== CAN2 – Staphylococcal-like nuclease CAN2, Arabidopsis thaliana [F4IH31] ==

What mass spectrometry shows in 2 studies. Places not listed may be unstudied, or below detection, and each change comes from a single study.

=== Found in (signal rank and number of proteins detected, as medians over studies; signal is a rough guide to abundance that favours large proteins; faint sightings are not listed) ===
  whole plant — #3500 of 10000 (1 study)

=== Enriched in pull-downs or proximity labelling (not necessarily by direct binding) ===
  AtGRP7 RNA-bait pull-down vs empty beads [pull-downs with beads from nucleoplasmic protein extract of Arabidopsis thaliana]: 9.4-fold (n=4)
  AtGRP7 RNA bait pull-down vs empty beads [AtGRP7 RNA-bait pull-downs from nuclear protein extract of Arabidopsis thaliana seedlings vs empty-bead pull-downs from nuclear protein extract of Arabidopsis thaliana seedlings]: quantified only in AtGRP7 RNA bait (n=4)